== Campylobacter jejuni Thiol peroxidase (tpx) [Q9PPE0] ==

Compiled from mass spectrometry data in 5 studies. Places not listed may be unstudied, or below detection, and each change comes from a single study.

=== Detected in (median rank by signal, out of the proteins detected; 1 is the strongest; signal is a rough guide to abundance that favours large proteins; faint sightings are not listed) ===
* cultured cells [no. 24 of 1100 (3 studies, 12 to 38)]
* cultured cells (Campylobacter jejuni with Lactococcus lactis) [no. 16 of 170 (1 study)]

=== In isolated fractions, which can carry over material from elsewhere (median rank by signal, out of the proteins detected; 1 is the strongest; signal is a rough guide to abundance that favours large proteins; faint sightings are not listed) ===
* cultured cells, periplasm [no. 91 of 330 (1 study)]